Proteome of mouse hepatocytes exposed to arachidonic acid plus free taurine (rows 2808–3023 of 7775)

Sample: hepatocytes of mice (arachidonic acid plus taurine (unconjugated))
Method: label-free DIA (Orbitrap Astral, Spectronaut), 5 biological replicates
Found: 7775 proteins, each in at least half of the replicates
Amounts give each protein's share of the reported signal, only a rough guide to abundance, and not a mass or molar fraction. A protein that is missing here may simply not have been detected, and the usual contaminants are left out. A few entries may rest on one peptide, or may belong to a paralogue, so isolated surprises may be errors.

2808. P4ha2 – Prolyl 4-hydroxylase subunit alpha-2	16 ppm
2809. Ado – 2-aminoethanethiol dioxygenase	16 ppm
2810. Pls1 – Plastin-1	16 ppm
2811. Rap2a – Ras-related protein Rap-2a	16 ppm
2812. Rbm15 – RNA-binding protein 15	16 ppm
2813. Uchl5 – Ubiquitin carboxyl-terminal hydrolase isozyme L5	16 ppm
2814. Csnk1a1 – Casein kinase I isoform alpha	16 ppm
2815. Cutc – Copper homeostasis protein cutC homolog	16 ppm
2816. Arglu1 – Arginine and glutamate-rich protein 1	16 ppm
2817. Mnat1 – CDK-activating kinase assembly factor MAT1	16 ppm
2818. Cd14 – Monocyte differentiation antigen CD14	16 ppm
2819. Sart3 – Spliceosome associated factor 3, U4/U6 recycling protein	16 ppm
2820. Itsn1 – Intersectin-1	16 ppm
2821. Rhpn2 – Rhophilin-2	16 ppm
2822. Sec24b – SEC24 homolog B, COPII coat complex component	16 ppm
2823. Des – Desmin	16 ppm
2824. Nup54 – Nuclear pore complex protein Nup54	16 ppm
2825. Supt4h1a/Supt4h1b – Transcription elongation factor SPT4-A	16 ppm
2826. Usp9x – Ubiquitin carboxyl-terminal hydrolase 9X	16 ppm
2827. Tex2 – Testis-expressed protein 2	16 ppm
2828. Ppil1 – Peptidyl-prolyl cis-trans isomerase-like 1	16 ppm
2829. Lrrfip2 – Leucine-rich repeat flightless-interacting protein 2	16 ppm
2830. Apeh – Acylamino-acid-releasing enzyme	16 ppm
2831. Stau1 – Double-stranded RNA-binding protein Staufen homolog 1	16 ppm
2832. Ptma – Prothymosin alpha	16 ppm
2833. Galns – N-acetylgalactosamine-6-sulfatase	16 ppm
2834. Pars2 – Probable proline--tRNA ligase, mitochondrial	16 ppm
2835. Miga2 – Mitoguardin 2	16 ppm
2836. Ahctf1 – Protein ELYS	16 ppm
2837. Copg2 – Coatomer subunit gamma-2	16 ppm
2838. Cybc1 – Cytochrome b-245 chaperone 1	16 ppm
2839. Cpsf2 – Cleavage and polyadenylation specificity factor subunit 2	16 ppm
2840. Sart1 – U4/U6.U5 tri-snRNP-associated protein 1	16 ppm
2841. Txndc17 – Thioredoxin domain-containing protein 17	16 ppm
2842. Qpctl – Glutaminyl-peptide cyclotransferase-like protein	16 ppm
2843. Cbx1 – Chromobox protein homolog 1	16 ppm
2844. Tgoln1 – Trans-Golgi network integral membrane protein 1	16 ppm
2845. Ctbp1 – C-terminal-binding protein 1	16 ppm
2846. Dcaf11 – DDB1- and CUL4-associated factor 11	16 ppm
2847. Ppih – Peptidyl-prolyl cis-trans isomerase H	16 ppm
2848. Mrpl35 – Large ribosomal subunit protein bL35m	16 ppm
2849. Timm10b – Mitochondrial import inner membrane translocase subunit Tim10 B	16 ppm
2850. Akr1c12 – Aldo-keto reductase a	16 ppm
2851. Chmp4b – Charged multivesicular body protein 4b	15 ppm
2852. Dio1 – Type I iodothyronine deiodinase	15 ppm
2853. Polr2a – DNA-directed RNA polymerase II subunit RPB1	15 ppm
2854. Slc10a5 – Sodium/bile acid cotransporter 5	15 ppm
2855. Nsun2 – RNA cytosine C(5)-methyltransferase NSUN2	15 ppm
2856. Khdrbs3 – KH domain-containing, RNA-binding, signal transduction-associated protein 3	15 ppm
2857. Clptm1l – Lipid scramblase CLPTM1L	15 ppm
2858. Galnt2 – Polypeptide N-acetylgalactosaminyltransferase 2	15 ppm
2859. Smarcd2 – SWI/SNF-related matrix-associated actin-dependent regulator of chromatin subfamily D member 2	15 ppm
2860. Srp19 – Signal recognition particle 19 kDa protein	15 ppm
2861. Gnaq – Guanine nucleotide-binding protein G(q) subunit alpha	15 ppm
2862. Esrp2 – Epithelial splicing regulatory protein 2	15 ppm
2863. Atrx – Transcriptional regulator ATRX	15 ppm
2864. Prpsap1 – Phosphoribosyl pyrophosphate synthase-associated protein 1	15 ppm
2865. Oma1 – Metalloendopeptidase OMA1, mitochondrial	15 ppm
2866. Map2k1 – Dual specificity mitogen-activated protein kinase kinase 1	15 ppm
2867. Ier3ip1 – Immediate early response 3-interacting protein 1	15 ppm
2868. Afmid – Kynurenine formamidase	15 ppm
2869. Flii – Protein flightless-1 homolog	15 ppm
2870. Ubap2l – Ubiquitin-associated protein 2-like	15 ppm
2871. Mtif3 – Translation initiation factor IF-3, mitochondrial	15 ppm
2872. Wrnip1 – ATPase WRNIP1	15 ppm
2873. Lamtor4 – Ragulator complex protein LAMTOR4	15 ppm
2874. Pik3ap1 – Phosphoinositide 3-kinase adapter protein 1	15 ppm
2875. Slc23a1 – Solute carrier family 23 member 1	15 ppm
2876. Prxl2b – Prostamide/prostaglandin F synthase	15 ppm
2877. Ncbp2 – Nuclear cap-binding protein subunit 2	15 ppm
2878. Zyx – Zyxin	15 ppm
2879. Dhx30 – ATP-dependent RNA helicase DHX30	15 ppm
2880. Ncoa5 – Nuclear receptor coactivator 5	15 ppm
2881. Atxn2l – Ataxin-2-like protein	15 ppm
2882. Tfip11 – Tuftelin-interacting protein 11	15 ppm
2883. Insr – Insulin receptor	15 ppm
2884. Sympk – Symplekin	15 ppm
2885. Fam83h – Protein FAM83H	15 ppm
2886. Kif21a – Kinesin-like protein KIF21A	15 ppm
2887. Lin7c – Protein lin-7 homolog C	15 ppm
2888. Prp4k – Serine/threonine-protein kinase PRP4 homolog	15 ppm
2889. Ube2m – NEDD8-conjugating enzyme Ubc12	15 ppm
2890. Marcks – Myristoylated alanine-rich C-kinase substrate	15 ppm
2891. Mri1 – Methylthioribose-1-phosphate isomerase	15 ppm
2892. Dnajb6 – DnaJ homolog subfamily B member 6	15 ppm
2893. Ktn1 – Kinectin	15 ppm
2894. Rbm42 – RNA-binding protein 42	15 ppm
2895. Lsm12 – Protein LSM12	15 ppm
2896. Nap1l4 – Nucleosome assembly protein 1-like 4	15 ppm
2897. Ufm1 – Ubiquitin-fold modifier 1	15 ppm
2898. S100a10 – Protein S100-A10	15 ppm
2899. Taf10 – Transcription initiation factor TFIID subunit 10	15 ppm
2900. Tdo2 – Tryptophan 2,3-dioxygenase	15 ppm
2901. Ankfy1 – Rabankyrin-5	15 ppm
2902. Ninj1 – Ninjurin-1	15 ppm
2903. Proc – Vitamin K-dependent protein C	15 ppm
2904. Arfgef1 – Brefeldin A-inhibited guanine nucleotide-exchange protein 1	15 ppm
2905. Fam98a – Protein FAM98A	15 ppm
2906. Ubac2 – Ubiquitin-associated domain-containing protein 2	15 ppm
2907. Fkbp15 – FK506-binding protein 15	15 ppm
2908. Nudc – Nuclear migration protein nudC	15 ppm
2909. Rrp9 – U3 small nucleolar RNA-interacting protein 2	15 ppm
2910. Polr2f – DNA-directed RNA polymerases I, II, and III subunit RPABC2	15 ppm
2911. Smurf1 – E3 ubiquitin-protein ligase SMURF1	15 ppm
2912. Ap5z1 – AP-5 complex subunit zeta-1	15 ppm
2913. Macroh2a2 – Core histone macro-H2A.2	15 ppm
2914. Psmd9 – 26S proteasome non-ATPase regulatory subunit 9	15 ppm
2915. Cdkn2aip – CDKN2A-interacting protein	15 ppm
2916. Smap2 – Stromal membrane-associated protein 2	15 ppm
2917. Hars1 – Histidine--tRNA ligase, cytoplasmic	15 ppm
2918. Rab24 – Ras-related protein Rab-24	15 ppm
2919. Dnajc1 – DnaJ homolog subfamily C member 1	15 ppm
2920. Gatc – Glutamyl-tRNA(Gln) amidotransferase subunit C, mitochondrial	15 ppm
2921. Apol9a – Apol9a protein	15 ppm
2922. Ybx3 – Y-box-binding protein 3	15 ppm
2923. Polr2e – DNA-directed RNA polymerases I, II, and III subunit RPABC1	15 ppm
2924. Vamp7 – Vesicle-associated membrane protein 7	15 ppm
2925. Plekha6 – Pleckstrin homology domain-containing family A member 6	15 ppm
2926. Pck2 – Phosphoenolpyruvate carboxykinase [GTP], mitochondrial	15 ppm
2927. Naa15 – N-alpha-acetyltransferase 15, NatA auxiliary subunit	15 ppm
2928. Tmub1 – Transmembrane and ubiquitin-like domain-containing protein 1	15 ppm
2929. Akr1c18 – Aldo-keto reductase family 1 member C18	15 ppm
2930. Acy1 – Aminoacylase-1	14 ppm
2931. Sephs1 – Selenide, water dikinase 1	14 ppm
2932. Itgal – Integrin alpha-L	14 ppm
2933. Ythdf3 – YTH domain-containing family protein 3	14 ppm
2934. Sptlc2 – Serine palmitoyltransferase 2	14 ppm
2935. Lamtor2 – Ragulator complex protein LAMTOR2	14 ppm
2936. Exosc3 – Exosome complex component RRP40	14 ppm
2937. Rab5if – GEL complex subunit OPTI	14 ppm
2938. Blvra – Biliverdin reductase A	14 ppm
2939. Nifk – MKI67 FHA domain-interacting nucleolar phosphoprotein	14 ppm
2940. Gdf15 – Growth/differentiation factor 15	14 ppm
2941. Pgghg – Protein-glucosylgalactosylhydroxylysine glucosidase	14 ppm
2942. Sigirr – Single Ig IL-1-related receptor	14 ppm
2943. 2310061I04Rik – RIKEN cDNA 2310061I04 gene	14 ppm
2944. Impa1 – Inositol monophosphatase 1	14 ppm
2945. Utp15 – U3 small nucleolar RNA-associated protein 15 homolog	14 ppm
2946. Ppm1a – Protein phosphatase 1A	14 ppm
2947. Cnp – 2',3'-cyclic-nucleotide 3'-phosphodiesterase	14 ppm
2948. Stard5 – StAR-related lipid transfer protein 5	14 ppm
2949. Nans – N-acetylneuraminate-9-phosphate synthase	14 ppm
2950. Pdcd11 – Protein RRP5 homolog	14 ppm
2951. Pelp1 – Proline-, glutamic acid- and leucine-rich protein 1	14 ppm
2952. Kpna1 – Importin subunit alpha-5	14 ppm
2953. Eps8l2 – Epidermal growth factor receptor kinase substrate 8-like protein 2	14 ppm
2954. Nhsl3 – NHS-like protein 3	14 ppm
2955. Lpin2 – Phosphatidate phosphatase LPIN2	14 ppm
2956. Pelo – Protein pelota homolog	14 ppm
2957. Orm2 – Alpha-1-acid glycoprotein 2	14 ppm
2958. Cryl1 – Lambda-crystallin homolog	14 ppm
2959. B4galnt1 – Beta-1,4 N-acetylgalactosaminyltransferase 1	14 ppm
2960. Snx12 – Sorting nexin-12	14 ppm
2961. Itih4 – Inter alpha-trypsin inhibitor, heavy chain 4	14 ppm
2962. Nop16 – Nucleolar protein 16	14 ppm
2963. Slc22a28 – Predicted gene, EG434674	14 ppm
2964. Nqo1 – NAD(P)H dehydrogenase [quinone] 1	14 ppm
2965. Col18a1 – Collagen alpha-1(XVIII) chain	14 ppm
2966. Plrg1 – Pleiotropic regulator 1	14 ppm
2967. Utp20 – Small subunit processome component 20 homolog	14 ppm
2968. Prpf38b – Pre-mRNA-splicing factor 38B	14 ppm
2969. Poglut1 – Protein O-glucosyltransferase 1	14 ppm
2970. Ubxn1 – UBX domain-containing protein 1	14 ppm
2971. Hdac2 – Histone deacetylase 2	14 ppm
2972. Ndufaf5 – Arginine-hydroxylase NDUFAF5, mitochondrial	14 ppm
2973. Ptprj – Receptor-type tyrosine-protein phosphatase eta	14 ppm
2974. Ppm1b – Protein phosphatase 1B	14 ppm
2975. Hint3 – Adenosine 5'-monophosphoramidase HINT3	14 ppm
2976. Apoa5 – Apolipoprotein A-V	14 ppm
2977. Naaladl2 – N-acetylated alpha-linked acidic dipeptidase-like 2	14 ppm
2978. Capn2 – Calpain-2 catalytic subunit	14 ppm
2979. Zc3h14 – Zinc finger CCCH domain-containing protein 14	14 ppm
2980. Tspan31 – Tetraspanin-31	14 ppm
2981. Sec23b – Protein transport protein Sec23B	14 ppm
2982. Ptpn6 – Tyrosine-protein phosphatase non-receptor type 6	14 ppm
2983. Ddx27 – Probable ATP-dependent RNA helicase DDX27	14 ppm
2984. Rbm22 – Pre-mRNA-splicing factor RBM22	14 ppm
2985. Pdap1 – 28 kDa heat- and acid-stable phosphoprotein	14 ppm
2986. Mul1 – Mitochondrial ubiquitin ligase activator of NFKB 1	14 ppm
2987. Rae1 – mRNA export factor	14 ppm
2988. Rad21 – Double-strand-break repair protein rad21 homolog	14 ppm
2989. Glmp – Glycosylated lysosomal membrane protein	14 ppm
2990. Ctss – Cathepsin S	14 ppm
2991. Itsn2 – Intersectin-2	14 ppm
2992. Rabac1 – Prenylated Rab acceptor protein 1	14 ppm
2993. Seh1l – Nucleoporin SEH1	14 ppm
2994. Fcgr2 – Low affinity immunoglobulin gamma Fc region receptor II	14 ppm
2995. Numb – Protein numb homolog	14 ppm
2996. Cyfip1 – Cytoplasmic FMR1-interacting protein 1	14 ppm
2997. Fip1l1 – Pre-mRNA 3'-end-processing factor FIP1	14 ppm
2998. Ddx19a – ATP-dependent RNA helicase DDX19A	14 ppm
2999. Agt – Angiotensinogen	14 ppm
3000. Rcc1l – RCC1-like G exchanging factor-like protein	14 ppm
3001. Coro7 – Coronin-7	14 ppm
3002. Chchd7 – Coiled-coil-helix-coiled-coil-helix domain-containing protein 7	14 ppm
3003. Cul4a – Cullin-4A	14 ppm
3004. Grm1 – Metabotropic glutamate receptor 1	14 ppm
3005. Vps16 – Vacuolar protein sorting-associated protein 16 homolog	14 ppm
3006. St3gal4 – CMP-N-acetylneuraminate-beta-galactosamide-alpha-2,3-sialyltransferase 4	14 ppm
3007. Thnsl2 – Threonine synthase-like 2	14 ppm
3008. Atp6ap1 – V-type proton ATPase subunit S1	14 ppm
3009. Tspan4 – Tetraspanin-4	14 ppm
3010. Kif4 – Chromosome-associated kinesin KIF4	14 ppm
3011. Ccdc127 – Coiled-coil domain-containing protein 127	14 ppm
3012. Polr1a – DNA-directed RNA polymerase I subunit RPA1	14 ppm
3013. Tnks1bp1 – 182 kDa tankyrase-1-binding protein	14 ppm
3014. Lnpep – Leucyl-cystinyl aminopeptidase	14 ppm
3015. Mindy1 – Ubiquitin carboxyl-terminal hydrolase MINDY-1	14 ppm
3016. Gvin1 – Interferon-induced very large GTPase 1	14 ppm
3017. Cpsf3 – Cleavage and polyadenylation specificity factor subunit 3	14 ppm
3018. Dpp3 – Dipeptidyl peptidase 3	14 ppm
3019. Csl – Citrate synthase	14 ppm
3020. Pde12 – 2',5'-phosphodiesterase 12	14 ppm
3021. Mprip – Myosin phosphatase Rho-interacting protein	14 ppm
3022. Yars1 – Tyrosine--tRNA ligase, cytoplasmic	14 ppm
3023. Usp39 – Ubiquitin carboxyl-terminal hydrolase 39	14 ppm